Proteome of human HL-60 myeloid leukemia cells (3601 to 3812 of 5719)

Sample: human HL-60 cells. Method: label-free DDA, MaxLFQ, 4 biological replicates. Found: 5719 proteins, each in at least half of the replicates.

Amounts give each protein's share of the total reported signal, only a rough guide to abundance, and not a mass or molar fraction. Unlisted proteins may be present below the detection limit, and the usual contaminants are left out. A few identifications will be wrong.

| rank | gene | protein | share (ppm) |
| --- | --- | --- | --- |
| 3601 | RNF2 | E3 ubiquitin-protein ligase RING2 | 19 |
| 3602 | PIAS1 | E3 SUMO-protein ligase PIAS1 | 19 |
| 3603 | PEX16 | Peroxisomal membrane protein PEX16 | 19 |
| 3604 | PLD1 | Phospholipase D1 | 19 |
| 3605 | CC2D1A | Coiled-coil and C2 domain-containing protein 1A | 19 |
| 3606 | TRMU | Mitochondrial tRNA-specific 2-thiouridylase 1 | 19 |
| 3607 | METTL2B/METTL2A | tRNA N(3)-cytidine methyltransferase METTL2B | 19 |
| 3608 | VARS2 | Valine--tRNA ligase, mitochondrial | 19 |
| 3609 | PLCG1 | 1-phosphatidylinositol 4,5-bisphosphate phosphodiesterase gamma-1 | 19 |
| 3610 | CLK3 | Dual specificity protein kinase CLK3 | 19 |
| 3611 | TMEM41B | Transmembrane protein 41B | 19 |
| 3612 | COX20 | Cytochrome c oxidase assembly protein COX20, mitochondrial | 19 |
| 3613 | TAF6 | Transcription initiation factor TFIID subunit 6 | 19 |
| 3614 | NOP53 | Ribosome biogenesis protein NOP53 | 19 |
| 3615 | PLGRKT | Plasminogen receptor (KT) | 19 |
| 3616 | GPAT4 | Glycerol-3-phosphate acyltransferase 4 | 19 |
| 3617 | TFCP2 | Alpha-globin transcription factor CP2 | 19 |
| 3618 | RNASEL | 2-5A-dependent ribonuclease | 19 |
| 3619 | RNF123 | E3 ubiquitin-protein ligase RNF123 | 19 |
| 3620 | CASP6 | Caspase-6 | 19 |
| 3621 | PITPNA | Phosphatidylinositol transfer protein alpha isoform | 19 |
| 3622 | MRPS33 | Small ribosomal subunit protein mS33 | 19 |
| 3623 | CCDC25 | Coiled-coil domain-containing protein 25 | 19 |
| 3624 | MAP3K20 | Mitogen-activated protein kinase kinase kinase 20 | 19 |
| 3625 | KTI12 | Protein KTI12 homolog | 19 |
| 3626 | SRP19 | Signal recognition particle 19 kDa protein | 19 |
| 3627 | SCAMP4 | Secretory carrier-associated membrane protein 4 | 19 |
| 3628 | RIPK1 | Receptor-interacting serine/threonine-protein kinase 1 | 19 |
| 3629 | CTDSPL2 | CTD small phosphatase-like protein 2 | 19 |
| 3630 | STAG1 | Cohesin subunit SA-1 | 19 |
| 3631 | TOLLIP | Toll-interacting protein | 19 |
| 3632 | TRAPPC11 | Trafficking protein particle complex subunit 11 | 19 |
| 3633 | MTF2 | Metal-response element-binding transcription factor 2 | 19 |
| 3634 | STAT2 | Signal transducer and activator of transcription 2 | 19 |
| 3635 | NCBP3 | Nuclear cap-binding protein subunit 3 | 19 |
| 3636 | LTV1 | Protein LTV1 homolog | 19 |
| 3637 | ADD3 | Gamma-adducin | 19 |
| 3638 | HDDC2 | 5'-deoxynucleotidase HDDC2 | 19 |
| 3639 | CNOT3 | CCR4-NOT transcription complex subunit 3 | 19 |
| 3640 | TMEM63A | Mechanosensitive cation channel TMEM63A | 19 |
| 3641 | FYTTD1 | UAP56-interacting factor | 19 |
| 3642 | MPI | Mannose-6-phosphate isomerase | 19 |
| 3643 | CGREF1 | Cell growth regulator with EF hand domain protein 1 | 19 |
| 3644 | PLAUR | Urokinase plasminogen activator surface receptor | 19 |
| 3645 | NDUFA11 | NADH dehydrogenase [ubiquinone] 1 alpha subcomplex subunit 11 | 19 |
| 3646 | PNPLA6 | Patatin-like phospholipase domain-containing protein 6 | 19 |
| 3647 | TAPT1 | Transmembrane anterior posterior transformation protein 1 homolog | 19 |
| 3648 | ZMAT2 | Zinc finger matrin-type protein 2 | 19 |
| 3649 | NOL7 | U3 small nucleolar RNA-associated protein NOL7 | 19 |
| 3650 | PISD | Phosphatidylserine decarboxylase proenzyme, mitochondrial | 19 |
| 3651 | CCDC9 | Coiled-coil domain-containing protein 9 | 19 |
| 3652 | CD46 | Membrane cofactor protein | 19 |
| 3653 | GGA1 | ADP-ribosylation factor-binding protein GGA1 | 19 |
| 3654 | DBR1 | Lariat debranching enzyme | 19 |
| 3655 | POLD3 | DNA polymerase delta subunit 3 | 19 |
| 3656 | GOSR1 | Golgi SNAP receptor complex member 1 | 19 |
| 3657 | TUBB2B | Tubulin beta-2B chain | 19 |
| 3658 | MARCKSL1 | MARCKS-related protein | 19 |
| 3659 | KMT2C | Histone-lysine N-methyltransferase 2C | 19 |
| 3660 | KIF20B | Kinesin-like protein KIF20B | 19 |
| 3661 | EXOSC1 | Exosome complex component CSL4 | 19 |
| 3662 | ABHD17B | Alpha/beta hydrolase domain-containing protein 17B | 18 |
| 3663 | COX7A2L | Cytochrome c oxidase subunit 7A2-like, mitochondrial | 18 |
| 3664 | TOPBP1 | DNA topoisomerase 2-binding protein 1 | 18 |
| 3665 | DMAP1 | DNA methyltransferase 1-associated protein 1 | 18 |
| 3666 | IGLL1 | Immunoglobulin lambda-like polypeptide 1 | 18 |
| 3667 | SNX12 | Sorting nexin-12 | 18 |
| 3668 | CLIP1 | CAP-Gly domain-containing linker protein 1 | 18 |
| 3669 | MLLT1 | Protein ENL | 18 |
| 3670 | ATP6V1F | V-type proton ATPase subunit F | 18 |
| 3671 | BET1 | BET1 homolog | 18 |
| 3672 | WDR91 | WD repeat-containing protein 91 | 18 |
| 3673 | ATP2B1 | Plasma membrane calcium-transporting ATPase 1 | 18 |
| 3674 | GPKOW | G-patch domain and KOW motifs-containing protein | 18 |
| 3675 | RABEPK | Rab9 effector protein with kelch motifs | 18 |
| 3676 | TFB1M | Dimethyladenosine transferase 1, mitochondrial | 18 |
| 3677 | DUSP12 | Dual specificity protein phosphatase 12 | 18 |
| 3678 | ERGIC1 | Endoplasmic reticulum-Golgi intermediate compartment protein 1 | 18 |
| 3679 | PTPRJ | Receptor-type tyrosine-protein phosphatase eta | 18 |
| 3680 | PPFIA1 | Liprin-alpha-1 | 18 |
| 3681 | PTGR2 | Prostaglandin reductase 2 | 18 |
| 3682 | MED16 | Mediator of RNA polymerase II transcription subunit 16 | 18 |
| 3683 | NOA1 | Nitric oxide-associated protein 1 | 18 |
| 3684 | ITM2C | Integral membrane protein 2C | 18 |
| 3685 | RAB8B | Ras-related protein Rab-8B | 18 |
| 3686 | ACOT9 | Acyl-coenzyme A thioesterase 9, mitochondrial | 18 |
| 3687 | SLC39A14 | Metal cation symporter ZIP14 | 18 |
| 3688 | NEK7 | Serine/threonine-protein kinase Nek7 | 18 |
| 3689 | SLC4A7 | Sodium bicarbonate cotransporter 3 | 18 |
| 3690 | CNNM3 | Metal transporter CNNM3 | 18 |
| 3691 | HMGN2 | Non-histone chromosomal protein HMG-17 | 18 |
| 3692 | GOLGA7 | Golgin subfamily A member 7 | 18 |
| 3693 | POLR2L | DNA-directed RNA polymerases I, II, and III subunit RPABC5 | 18 |
| 3694 | SLX9 | Ribosome biogenesis protein SLX9 homolog | 18 |
| 3695 | TSC22D4 | TSC22 domain family protein 4 | 18 |
| 3696 | RNF214 | RING finger protein 214 | 18 |
| 3697 | MITD1 | MIT domain-containing protein 1 | 18 |
| 3698 | CHEK2 | Serine/threonine-protein kinase Chk2 | 18 |
| 3699 | STK38L | Serine/threonine-protein kinase 38-like | 18 |
| 3700 | MAP2K7 | Dual specificity mitogen-activated protein kinase kinase 7 | 18 |
| 3701 | TRIT1 | tRNA dimethylallyltransferase | 18 |
| 3702 | RGS19 | Regulator of G-protein signaling 19 | 18 |
| 3703 | CEBPA | CCAAT/enhancer-binding protein alpha | 18 |
| 3704 | MBD1 | Methyl-CpG-binding domain protein 1 | 18 |
| 3705 | LGALS8 | Galectin-8 | 18 |
| 3706 | TRIP11 | Thyroid receptor-interacting protein 11 | 18 |
| 3707 | DIP2B | Disco-interacting protein 2 homolog B | 18 |
| 3708 | SETD1A | Histone-lysine N-methyltransferase SETD1A | 18 |
| 3709 | EARS2 | Nondiscriminating glutamyl-tRNA synthetase EARS2, mitochondrial | 18 |
| 3710 | HAUS1 | HAUS augmin-like complex subunit 1 | 18 |
| 3711 | DHRS7B | Dehydrogenase/reductase SDR family member 7B | 18 |
| 3712 | ZNF22 | Zinc finger protein 22 | 18 |
| 3713 | RAP1A | Ras-related protein Rap-1A | 18 |
| 3714 | STX18 | Syntaxin-18 | 18 |
| 3715 | CLYBL | Citramalyl-CoA lyase, mitochondrial | 18 |
| 3716 | TTC5 | Tetratricopeptide repeat protein 5 | 18 |
| 3717 | SMAD2 | Mothers against decapentaplegic homolog 2 | 18 |
| 3718 | COA6 | Cytochrome c oxidase assembly factor 6 homolog | 18 |
| 3719 | STRN4 | Striatin-4 | 18 |
| 3720 | CFDP1 | Craniofacial development protein 1 | 18 |
| 3721 | KIAA1143 | Uncharacterized protein KIAA1143 | 18 |
| 3722 | STX17 | Syntaxin-17 | 18 |
| 3723 | RXRB | Retinoic acid receptor RXR-beta | 18 |
| 3724 | CCNA2 | Cyclin-A2 | 18 |
| 3725 | DERL1 | Derlin-1 | 18 |
| 3726 | HACD2 | Very-long-chain (3R)-3-hydroxyacyl-CoA dehydratase 2 | 18 |
| 3727 | PRKCI | Protein kinase C iota type | 18 |
| 3728 | CHD3 | Chromodomain-helicase-DNA-binding protein 3 | 18 |
| 3729 | PLCB3 | 1-phosphatidylinositol 4,5-bisphosphate phosphodiesterase beta-3 | 18 |
| 3730 | RAD51 | DNA repair protein RAD51 homolog 1 | 18 |
| 3731 | NUF2 | Kinetochore protein Nuf2 | 18 |
| 3732 | TMPPE | Transmembrane protein with metallophosphoesterase domain | 18 |
| 3733 | GOLGA4 | Golgin subfamily A member 4 | 17 |
| 3734 | SPRYD4 | SPRY domain-containing protein 4 | 17 |
| 3735 | NDUFC1 | NADH dehydrogenase [ubiquinone] 1 subunit C1, mitochondrial | 17 |
| 3736 | KDM5C | Lysine-specific demethylase 5C | 17 |
| 3737 | DERA | Deoxyribose-phosphate aldolase | 17 |
| 3738 | MIS18A | Protein Mis18-alpha | 17 |
| 3739 | CDK8 | Cyclin-dependent kinase 8 | 17 |
| 3740 | PHKG2 | Phosphorylase b kinase gamma catalytic chain, liver/testis isoform | 17 |
| 3741 | GLRX | Glutaredoxin-1 | 17 |
| 3742 | TRIM26 | Tripartite motif-containing protein 26 | 17 |
| 3743 | CHUK | Inhibitor of nuclear factor kappa-B kinase subunit alpha | 17 |
| 3744 | TMEM259 | Membralin | 17 |
| 3745 | EPG5 | Ectopic P granules protein 5 homolog | 17 |
| 3746 | CEP85 | Centrosomal protein of 85 kDa | 17 |
| 3747 | RIDA | 2-iminobutanoate/2-iminopropanoate deaminase | 17 |
| 3748 | VRK3 | Serine/threonine-protein kinase VRK3 | 17 |
| 3749 | PSD4 | PH and SEC7 domain-containing protein 4 | 17 |
| 3750 | MED14 | Mediator of RNA polymerase II transcription subunit 14 | 17 |
| 3751 | BOLA3 | BolA-like protein 3 | 17 |
| 3752 | MAEA | E3 ubiquitin-protein transferase MAEA | 17 |
| 3753 | ATF1 | Cyclic AMP-dependent transcription factor ATF-1 | 17 |
| 3754 | NUBP1 | Cytosolic Fe-S cluster assembly factor NUBP1 | 17 |
| 3755 | GNE | Bifunctional UDP-N-acetylglucosamine 2-epimerase/N-acetylmannosamine kinase | 17 |
| 3756 | WDR76 | WD repeat-containing protein 76 | 17 |
| 3757 | PHF8 | Histone lysine demethylase PHF8 | 17 |
| 3758 | RBM33 | RNA-binding protein 33 | 17 |
| 3759 | WDCP | WD repeat and coiled-coil-containing protein | 17 |
| 3760 | URM1 | Ubiquitin-related modifier 1 | 17 |
| 3761 | NR2C2AP | Nuclear receptor 2C2-associated protein | 17 |
| 3762 | GAA | Lysosomal alpha-glucosidase | 17 |
| 3763 | MAN2A2 | Alpha-mannosidase 2x | 17 |
| 3764 | CENPC | Centromere protein C | 17 |
| 3765 | PTPMT1 | Phosphatidylglycerophosphatase and protein-tyrosine phosphatase 1 | 17 |
| 3766 | LETMD1 | LETM1 domain-containing protein 1 | 17 |
| 3767 | BRD1 | Bromodomain-containing protein 1 | 17 |
| 3768 | CDIPT | CDP-diacylglycerol--inositol 3-phosphatidyltransferase | 17 |
| 3769 | HAUS4 | HAUS augmin-like complex subunit 4 | 17 |
| 3770 | RAB11B | Ras-related protein Rab-11B | 17 |
| 3771 | PCNT | Pericentrin | 17 |
| 3772 | NOTCH1 | Neurogenic locus notch homolog protein 1 | 17 |
| 3773 | GEMIN2 | Gem-associated protein 2 | 17 |
| 3774 | MPV17 | Mitochondrial inner membrane protein Mpv17 | 17 |
| 3775 | MED28 | Mediator of RNA polymerase II transcription subunit 28 | 17 |
| 3776 | ERCC6L | DNA excision repair protein ERCC-6-like | 17 |
| 3777 | MBD2 | Methyl-CpG-binding domain protein 2 | 17 |
| 3778 | LIMD1 | LIM domain-containing protein 1 | 17 |
| 3779 | ANKRD35 | Ankyrin repeat domain-containing protein 35 | 17 |
| 3780 | HINT3 | Adenosine 5'-monophosphoramidase HINT3 | 17 |
| 3781 | TBC1D9B | TBC1 domain family member 9B | 17 |
| 3782 | RNF113A | E3 ubiquitin-protein ligase RNF113A | 17 |
| 3783 | HECTD4 | Probable E3 ubiquitin-protein ligase HECTD4 | 17 |
| 3784 | GTF2H1 | General transcription factor IIH subunit 1 | 17 |
| 3785 | BLTP3A | Bridge-like lipid transfer protein family member 3A | 17 |
| 3786 | BORCS7 | BLOC-1-related complex subunit 7 | 17 |
| 3787 | DMAC2L | ATP synthase subunit s, mitochondrial | 17 |
| 3788 | ERCC5 | DNA excision repair protein ERCC-5 | 17 |
| 3789 | FHL3 | Four and a half LIM domains protein 3 | 17 |
| 3790 | TMEM14C | Transmembrane protein 14C | 17 |
| 3791 | TLE3 | Transducin-like enhancer protein 3 | 17 |
| 3792 | ANKRD22 | Ankyrin repeat domain-containing protein 22 | 17 |
| 3793 | SH3GLB2 | Endophilin-B2 | 17 |
| 3794 | BACC1 | BPTF-associated chromatin complex component 1 | 17 |
| 3795 | SKA1 | SKA complex subunit 1 | 17 |
| 3796 | TRIP4 | Activating signal cointegrator 1 | 17 |
| 3797 | HLA-E | HLA class I histocompatibility antigen, alpha chain E | 17 |
| 3798 | ALKBH5 | RNA demethylase ALKBH5 | 17 |
| 3799 | MSI2 | RNA-binding protein Musashi homolog 2 | 17 |
| 3800 | RRAGA/RRAGB | Ras-related GTP-binding protein A | 17 |
| 3801 | PPOX | Protoporphyrinogen oxidase | 17 |
| 3802 | GOLPH3L | Golgi phosphoprotein 3-like | 17 |
| 3803 | PPCS | Phosphopantothenate--cysteine ligase | 17 |
| 3804 | DMAC1 | Distal membrane-arm assembly complex protein 1 | 17 |
| 3805 | ENDOG | Endonuclease G, mitochondrial | 17 |
| 3806 | MPZL1 | Myelin protein zero-like protein 1 | 17 |
| 3807 | RALBP1 | RalA-binding protein 1 | 17 |
| 3808 | NAGK | N-acetyl-D-glucosamine kinase | 17 |
| 3809 | MED8 | Mediator of RNA polymerase II transcription subunit 8 | 17 |
| 3810 | SELPLG | P-selectin glycoprotein ligand 1 | 17 |
| 3811 | DOK1 | Docking protein 1 | 17 |
| 3812 | ATG4B | Cysteine protease ATG4B | 17 |